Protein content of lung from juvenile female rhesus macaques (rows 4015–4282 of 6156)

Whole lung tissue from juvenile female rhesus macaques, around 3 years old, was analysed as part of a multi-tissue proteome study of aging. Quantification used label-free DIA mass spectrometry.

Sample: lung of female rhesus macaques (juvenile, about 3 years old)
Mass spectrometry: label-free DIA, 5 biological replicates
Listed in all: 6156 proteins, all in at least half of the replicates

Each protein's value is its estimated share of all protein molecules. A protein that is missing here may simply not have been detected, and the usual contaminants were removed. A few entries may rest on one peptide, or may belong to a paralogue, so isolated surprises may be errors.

rank,id,protein_name,share (ppm),found_in
4015,A0A1D5Q3N4,,5.9,5/5
4016,EGK_11301,N-alpha-acetyltransferase 50,5.9,5/5
4017,EGK_08235,Transient receptor potential cation channel subfamily V member 2,5.9,5/5
4018,GP9,Glycoprotein IX platelet,5.9,4/5
4019,GZMK,Granzyme K,5.9,4/5
4020,MYBBP1A,MYB binding protein 1a,5.9,5/5
4021,A0A1D5R2J4,,5.9,5/5
4022,PRG3,"Proteoglycan 3, pro eosinophil major basic protein 2",5.9,5/5
4023,FYCO1,FYVE and coiled-coil domain-containing protein 1,5.9,5/5
4024,DNAJC19,Mitochondrial import inner membrane translocase subunit TIM14,5.9,4/5
4025,HSPG2,Basement membrane-specific heparan sulfate proteoglycan core protein,5.9,4/5
4026,MSH6,DNA mismatch repair protein,5.9,5/5
4027,TRAPPC11,Trafficking protein particle complex subunit 11,5.9,5/5
4028,PRUNE2,Protein prune homolog 2,5.9,5/5
4029,POLR2C,DNA-directed RNA polymerase II subunit RPB3,5.9,5/5
4030,ABR,Active breakpoint cluster region-related protein,5.9,5/5
4031,COMMD7,COMM domain containing 7,5.9,5/5
4032,PTPRS,Receptor-type tyrosine-protein phosphatase S,5.9,5/5
4033,PLXNA1,Plexin-A1,5.9,5/5
4034,FLRT3,Leucine-rich repeat transmembrane protein FLRT3,5.8,5/5
4035,EGK_04793,protein-serine/threonine phosphatase,5.8,5/5
4036,EGK_15767,Starch-binding domain-containing protein 1,5.8,5/5
4037,S100A13,Protein S100-A13,5.8,5/5
4038,LOC702827,Gamma-aminobutyric acid receptor-associated protein,5.8,5/5
4039,GATAD2B,GATA zinc finger domain containing 2B,5.8,5/5
4040,LEMD3,Inner nuclear membrane protein Man1,5.8,5/5
4041,MANBA,Beta-mannosidase,5.8,5/5
4042,F6RD69,,5.8,5/5
4043,RIN3,Ras and Rab interactor 3,5.8,5/5
4044,STX5,Syntaxin-5,5.8,5/5
4045,PROC,Vitamin K-dependent protein C,5.8,5/5
4046,TTC39B,Tetratricopeptide repeat protein 39B,5.8,5/5
4047,GALNS,N-acetylgalactosamine-6-sulfatase,5.8,5/5
4048,BCCIP,BRCA2 and CDKN1A interacting protein,5.8,5/5
4049,DAAM2,Dishevelled associated activator of morphosis 2,5.8,5/5
4050,PRKCB,Protein kinase C,5.8,5/5
4051,PARD3,Partitioning defective 3 homolog,5.8,5/5
4052,UCHL3,Ubiquitin carboxyl-terminal hydrolase,5.8,5/5
4053,COL5A1,Collagen type V alpha 1 chain,5.8,4/5
4054,MTMR12,Myotubularin-related protein 12,5.8,5/5
4055,SPNS1,Protein spinster homolog 1,5.8,5/5
4056,A0A1D5Q387,,5.8,5/5
4057,VPS37C,VPS37C subunit of ESCRT-I,5.8,5/5
4058,SLC66A3,Solute carrier family 66 member 3,5.8,5/5
4059,HPGDS,Hematopoietic prostaglandin D synthase,5.8,5/5
4060,A0A1D5QEF1,,5.8,5/5
4061,IRF2BP1,Interferon regulatory factor 2-binding protein 1,5.8,5/5
4062,EGK_16655,DNA repair protein XRCC4,5.8,5/5
4063,MED15,Mediator of RNA polymerase II transcription subunit 15,5.8,5/5
4064,ITGAL,Integrin alpha-L,5.8,5/5
4065,XPO5,Exportin-5,5.8,5/5
4066,SULT1A3,Sulfotransferase,5.8,5/5
4067,A0A1D5QJG0,,5.8,5/5
4068,LOC714190,Ig-like domain-containing protein,5.8,5/5
4069,GRK6,G protein-coupled receptor kinase,5.8,5/5
4070,HIF1AN,Hypoxia-inducible factor 1-alpha inhibitor,5.8,5/5
4071,CBX7,Chromobox 7,5.8,5/5
4072,PTGS1,Prostaglandin G/H synthase 1,5.8,5/5
4073,SHOC2,Leucine-rich repeat protein SHOC-2,5.8,5/5
4074,COMMD3,COMM domain-containing protein 3,5.8,5/5
4075,A0A1D5Q4C8,,5.8,4/5
4076,EIF2B2,Translation initiation factor eIF2B subunit beta,5.8,5/5
4077,TMOD2,Tropomodulin 2,5.7,5/5
4078,CAMK1D,calcium/calmodulin-dependent protein kinase,5.7,5/5
4079,MSMO1,C-4 methylsterol oxidase isoform 1,5.7,5/5
4080,UBXN7,UBX domain-containing protein 7,5.7,5/5
4081,LUC7L,LUC7 like,5.7,5/5
4082,NFIX,Nuclear factor 1,5.7,5/5
4083,CHRAC1,Chromatin accessibility complex protein 1,5.7,5/5
4084,UGT8,2-hydroxyacylsphingosine 1-beta-galactosyltransferase,5.7,3/5
4085,EBNA1BP2,rRNA-processing protein EBP2,5.7,5/5
4086,VPS35L,VPS35 endosomal protein-sorting factor-like,5.7,5/5
4087,A0A1D5R901,,5.7,5/5
4088,A0A1D5QA61,,5.7,5/5
4089,PPFIA1,PTPRF interacting protein alpha 1,5.7,5/5
4090,CUL9,Cullin 9,5.7,5/5
4091,EGK_04544,Peptidyl-prolyl cis-trans isomerase,5.7,3/5
4092,MBLAC2,Acyl-coenzyme A thioesterase MBLAC2,5.7,5/5
4093,EGK_01337,Integrator complex subunit 3,5.7,5/5
4094,EGK_08216,Zinc phosphodiesterase ELAC protein 2,5.7,5/5
4095,UEVLD,UEV and lactate/malate dehyrogenase domains,5.7,5/5
4096,LOC100425060,Single Ig IL-1-related receptor,5.7,5/5
4097,EGK_03208,Ethanolamine kinase,5.7,5/5
4098,DCK,Deoxycytidine kinase,5.7,5/5
4099,CLIP2,CAP-Gly domain containing linker protein 2,5.7,5/5
4100,USP15,Ubiquitin carboxyl-terminal hydrolase,5.7,5/5
4101,AGTRAP,Angiotensin II receptor associated protein,5.7,5/5
4102,NUDT2,Bis(5'-nucleosyl)-tetraphosphatase [asymmetrical],5.7,5/5
4103,EGK_12346,Intraflagellar transport protein 140 homolog,5.7,3/5
4104,THEM6,Protein THEM6,5.6,5/5
4105,EGK_18289,Protein farnesyltransferase subunit beta,5.6,5/5
4106,ERBIN,Erbin,5.6,5/5
4107,TRADD,Tumor necrosis factor receptor type 1-associated DEATH domain protein,5.6,5/5
4108,CNOT2,CCR4-NOT transcription complex subunit 2,5.6,5/5
4109,EGK_17699,FIST C-domain domain-containing protein,5.6,5/5
4110,CNOT9,CCR4-NOT transcription complex subunit 9,5.6,5/5
4111,ATG7,Ubiquitin-like modifier-activating enzyme ATG7,5.6,5/5
4112,PLA2G15,Lysosomal phospholipase A and acyltransferase,5.6,5/5
4113,SHANK2,SH3 and multiple ankyrin repeat domains 2,5.6,5/5
4114,H9H4U1,Ig-like domain-containing protein,5.6,4/5
4115,GRAP,GRB2-related adapter protein,5.6,5/5
4116,LACTB,"Serine beta-lactamase-like protein LACTB, mitochondrial",5.6,5/5
4117,NUDT9,"ADP-ribose pyrophosphatase, mitochondrial",5.6,5/5
4118,ATP6AP1,ATPase H+ transporting accessory protein 1,5.6,5/5
4119,CPSF2,Cleavage and polyadenylation specificity factor subunit 2,5.6,5/5
4120,F7ALL1,,5.6,5/5
4121,PTGES2,Prostaglandin E synthase 2,5.6,5/5
4122,NKX2-4,NK2 homeobox 4,5.6,4/5
4123,LBP,Lipopolysaccharide-binding protein,5.6,5/5
4124,GAK,Cyclin-G-associated kinase,5.6,5/5
4125,PLCH1,Phosphoinositide phospholipase C,5.6,4/5
4126,OXR1,Oxidation resistance protein 1,5.6,5/5
4127,ARHGEF18,Rho guanine nucleotide exchange factor 18 isoform b,5.6,5/5
4128,CCL18,C-C motif chemokine,5.6,5/5
4129,EGK_18699,Mitochondrial peptide methionine sulfoxide reductase,5.6,5/5
4130,WDR48,WD repeat-containing protein 48,5.6,5/5
4131,DAAM1,Disheveled-associated activator of morphogenesis 1,5.6,5/5
4132,IPO4,Importin 4,5.6,5/5
4133,DPP8,dipeptidyl-peptidase IV,5.6,5/5
4134,BLOC1S3,Biogenesis of lysosome-related organelles complex 1 subunit 3,5.6,5/5
4135,SORD,Sorbitol dehydrogenase,5.6,5/5
4136,WDR33,pre-mRNA 3' end processing protein WDR33,5.6,5/5
4137,ABCC3,ATP binding cassette subfamily C member 3,5.6,5/5
4138,WBP11,WW domain-binding protein 11,5.6,5/5
4139,F7BA50,,5.6,5/5
4140,TNFAIP8L3,TNF alpha induced protein 8 like 3,5.6,5/5
4141,NAT1,arylamine N-acetyltransferase,5.6,5/5
4142,PPAT,Amidophosphoribosyltransferase,5.6,5/5
4143,TTC1,Tetratricopeptide repeat protein 1,5.6,5/5
4144,THOC6,WD repeat-containing protein 58,5.6,5/5
4145,WDR13,WD repeat-containing protein 13,5.6,5/5
4146,HERC4,Probable E3 ubiquitin-protein ligase HERC4,5.5,5/5
4147,TXNDC9,Thioredoxin domain-containing protein 9,5.5,5/5
4148,STAM2,Signal transducing adaptor molecule 2,5.5,5/5
4149,A0A1D5R8T9,,5.5,4/5
4150,RNF213,E3 ubiquitin-protein ligase RNF213,5.5,5/5
4151,DFFA,DNA fragmentation factor subunit alpha,5.5,5/5
4152,F7HNR6,,5.5,5/5
4153,FHL3,Four and a half LIM domains protein 3,5.5,5/5
4154,TAMM41,"Phosphatidate cytidylyltransferase, mitochondrial",5.5,5/5
4155,TIMP1,Metalloproteinase inhibitor 1,5.5,5/5
4156,LOC114677048,trypsin,5.5,5/5
4157,F6S139,,5.5,5/5
4158,A0A1D5RG33,,5.5,5/5
4159,A0A1D5Q5K3,,5.5,5/5
4160,RGS10,Regulator of G protein signaling 10,5.5,4/5
4161,NDE1,NudE neurodevelopment protein 1,5.5,5/5
4162,DUSP22,JNK pathway associated phosphatase,5.5,5/5
4163,ELP1,Elongator complex protein 1,5.5,5/5
4164,CLPTM1L,Lipid scramblase CLPTM1L,5.5,5/5
4165,ITSN1,Intersectin-1,5.5,5/5
4166,ZC3H4,Zinc finger CCCH domain-containing protein 4,5.5,5/5
4167,ZFX,Zinc finger protein X-linked,5.5,5/5
4168,A0A1D5QTR0,Coiled-coil domain containing 168,5.5,3/5
4169,A0A0H4LVG0,Immunglobulin light chain variable region,5.5,5/5
4170,ILVBL,2-hydroxyacyl-CoA lyase 2,5.5,5/5
4171,SPATS2L,SPATS2-like protein isoform a,5.5,4/5
4172,RTF1,RNA polymerase-associated protein RTF1 homolog,5.5,4/5
4173,EGK_06490,Lymphatic vessel endothelial hyaluronic acid receptor 1,5.5,5/5
4174,RBM15,RNA-binding protein 15,5.5,5/5
4175,AGR3,"Anterior gradient 3, protein disulphide isomerase family member",5.5,5/5
4176,DDX47,RNA helicase,5.5,5/5
4177,SBF2,SET binding factor 2,5.5,5/5
4178,RNGTT,mRNA-capping enzyme,5.5,4/5
4179,TMEM63B,Transmembrane protein 63B,5.5,4/5
4180,ACP2,Lysosomal acid phosphatase,5.5,5/5
4181,MORC3,MORC family CW-type zinc finger 3,5.5,5/5
4182,FEN1,Flap endonuclease 1,5.5,4/5
4183,LOC114669858,"Creatine kinase U-type, mitochondrial",5.5,4/5
4184,CTTNBP2NL,CTTNBP2 N-terminal like,5.5,5/5
4185,MLLT1,MLLT1 super elongation complex subunit,5.5,5/5
4186,W5QVR7,Complement factor H-related 3-like protein,5.5,5/5
4187,COMMD8,COMM domain containing 8,5.5,5/5
4188,LCK,Tyrosine-protein kinase,5.4,5/5
4189,EGK_15245,Nesprin-1,5.4,5/5
4190,WLS,Wnt ligand secretion mediator,5.4,5/5
4191,A0A1D5QLH8,,5.4,5/5
4192,Mamu-B14,B protein,5.4,4/5
4193,SMAD4,Mothers against decapentaplegic homolog,5.4,5/5
4194,DCUN1D1,DCN1-like protein,5.4,5/5
4195,TTC9C,Tetratricopeptide repeat protein 9C,5.4,5/5
4196,MCMBP,Mini-chromosome maintenance complex-binding protein,5.4,5/5
4197,SCRN3,Secernin 3,5.4,5/5
4198,F6T7J4,,5.4,5/5
4199,A0A1D5R580,,5.4,4/5
4200,IKBKG,NF-kappa-B essential modulator,5.4,5/5
4201,SYDE1,Rho GTPase-activating protein SYDE1,5.4,5/5
4202,EXPH5,Exophilin 5,5.4,5/5
4203,PDE5A,Phosphodiesterase,5.4,5/5
4204,SLAIN2,SLAIN motif family member 2,5.4,5/5
4205,NRP2,Neuropilin,5.4,5/5
4206,CDC42SE1,CDC42 small effector protein 1,5.4,5/5
4207,MINDY3,Ubiquitin carboxyl-terminal hydrolase MINDY,5.4,4/5
4208,MFN1,Mitofusin 1,5.4,5/5
4209,PLXND1,Plexin-D1,5.4,5/5
4210,LGALS8,Galectin,5.4,5/5
4211,SYAP1,Synapse-associated protein 1,5.4,5/5
4212,CIAO1,Probable cytosolic iron-sulfur protein assembly protein CIAO1,5.4,5/5
4213,VPS37B,VPS37B subunit of ESCRT-I,5.4,5/5
4214,IGFBP5,Insulin-like growth factor-binding protein 5,5.4,5/5
4215,EGK_00833,KN motif and ankyrin repeat domain-containing protein 4,5.4,5/5
4216,A0A1D5R859,,5.4,5/5
4217,G7NA88,,5.4,5/5
4218,ARSB,Arylsulfatase B,5.4,5/5
4219,A0A1D5R698,,5.4,5/5
4220,RIPK1,Receptor-interacting serine/threonine-protein kinase 1,5.4,5/5
4221,FAM160B1,Protein FAM160B1 isoform a,5.4,5/5
4222,F7CLE6,,5.3,5/5
4223,HMGN5,High mobility group nucleosome binding domain 5,5.3,4/5
4224,SERPINB13,Serpin B13,5.3,5/5
4225,DENND2B,DENN domain containing 2B,5.3,5/5
4226,A0A1D5Q1R7,,5.3,5/5
4227,GTPBP1,GTP-binding protein 1,5.3,5/5
4228,A0A1D5QL73,,5.3,5/5
4229,DMAC2L,"ATP synthase subunit s, mitochondrial",5.3,5/5
4230,ATP9A,Phospholipid-transporting ATPase,5.3,5/5
4231,SMNDC1,Survival of motor neuron-related-splicing factor 30,5.3,5/5
4232,A0A1D5RKV9,,5.3,4/5
4233,ABHD11,sn-1-specific diacylglycerol lipase ABHD11,5.3,5/5
4234,F7GKC7,,5.3,5/5
4235,MPEG1,Macrophage-expressed gene 1 protein,5.3,5/5
4236,MAP4K5,Mitogen-activated protein kinase kinase kinase kinase,5.3,4/5
4237,LIFR,Leukemia inhibitory factor receptor,5.3,5/5
4238,KYAT3,Kynurenine--oxoglutarate transaminase 3,5.3,5/5
4239,UBL4A,Ubiquitin like 4A,5.3,5/5
4240,PHLDB1,Pleckstrin homology-like domain family B member 1,5.3,5/5
4241,PTPRB,Receptor-type tyrosine-protein phosphatase beta,5.3,5/5
4242,TIMM22,Mitochondrial import inner membrane translocase subunit TIM22,5.3,5/5
4243,DAP,Death-associated protein 1,5.3,5/5
4244,WAC,WW domain-containing adapter protein with coiled-coil,5.3,5/5
4245,EGK_17577,Sorting nexin-1,5.3,3/5
4246,YIPF5,Protein YIPF,5.3,3/5
4247,HLA-DMB,"HLA class II histocompatibility antigen, DM beta chain",5.3,5/5
4248,HAMP,Hepcidin antimicrobial peptide,5.3,5/5
4249,EGK_16258,Aspartylglucosaminidase,5.3,4/5
4250,A0A1D5RBT1,Chromosome 15 open reading frame 48,5.3,4/5
4251,ARHGAP9,Rho GTPase activating protein 9,5.3,4/5
4252,ZBED3,Zinc finger BED-type containing 3,5.3,5/5
4253,TFCP2,Transcription factor CP2,5.3,5/5
4254,A0A1D5QUH2,,5.2,5/5
4255,RRP9,U3 small nucleolar RNA-interacting protein 2,5.2,5/5
4256,GRIPAP1,GRIP1 associated protein 1,5.2,5/5
4257,IKBIP,Inhibitor of nuclear factor kappa-B kinase-interacting protein isoform 2,5.2,4/5
4258,A0A1D5R6J6,,5.2,5/5
4259,THOC3,THO complex subunit 3,5.2,5/5
4260,FCSK,L-fucose kinase,5.2,5/5
4261,F7G828,,5.2,5/5
4262,SLTM,SAFB-like transcription modulator,5.2,5/5
4263,EGK_19361,Protein HGH1 homolog,5.2,5/5
4264,SYMPK,Symplekin,5.2,5/5
4265,UBQLN4,Ubiquilin-4,5.2,5/5
4266,RING1,E3 ubiquitin-protein ligase RING1,5.2,5/5
4267,H9H442,,5.2,5/5
4268,MCU,Calcium uniporter protein,5.2,5/5
4269,DCAF8,Peroxisomal biogenesis factor 19,5.2,5/5
4270,SNX17,Sorting nexin-17,5.2,5/5
4271,DYRK1A,Dual specificity tyrosine-phosphorylation-regulated kinase 1A,5.2,5/5
4272,SPG11,"SPG11 vesicle trafficking associated, spatacsin",5.2,5/5
4273,F7HMG3,,5.2,5/5
4274,SNW1,SNW domain-containing protein 1,5.2,5/5
4275,MRPS34,"28S ribosomal protein S34, mitochondrial",5.2,5/5
4276,EGK_10105,AP-1 complex subunit mu-2,5.2,5/5
4277,GID8,GID complex subunit 8 homolog,5.2,5/5
4278,RMND1,Required for meiotic nuclear division 1 homolog,5.2,5/5
4279,STAMBPL1,Tumor necrosis factor receptor superfamily member 6,5.2,5/5
4280,MEF2D,Myocyte enhancer factor 2D,5.2,5/5
4281,RCOR3,REST corepressor 3,5.2,5/5
4282,TRRAP,Transformation/transcription domain associated protein,5.2,5/5